betI – HTH-type transcriptional regulator BetI, Escherichia coli

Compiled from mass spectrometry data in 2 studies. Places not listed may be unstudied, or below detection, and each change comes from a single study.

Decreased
Escherichia coli K-12 MG1655 cells grown in Gutnick minimal medium and nitrogen-starved for 24 h; hfq deletion vs wild type: 1.3x (n=3)
Escherichia coli K-12 MG1655 cultures; lon E240K suppressor vs rnpA49 parent, both at 40 C: 1.5x (n=2)
Escherichia coli K-12 MG1655 cultures; 5x rnpA49 amplification vs rnpA49 parent, both at 40 C: 1.5x (n=2)